Os02g0731600 protein (Os02g0731600) in Oryza sativa [Q0DXV3]

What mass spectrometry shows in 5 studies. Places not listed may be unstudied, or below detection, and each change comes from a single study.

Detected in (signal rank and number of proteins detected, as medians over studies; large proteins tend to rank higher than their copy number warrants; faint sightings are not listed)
• seedling	#1000 of 4200 (1 study)
• leaf	#1800 of 6200 (3 studies, 430 to 2100)
• shoot	#2600 of 4300 (1 study)
• shoot (Oryza sativa with Rhizoctonia solani)	#2800 of 4300 (1 study)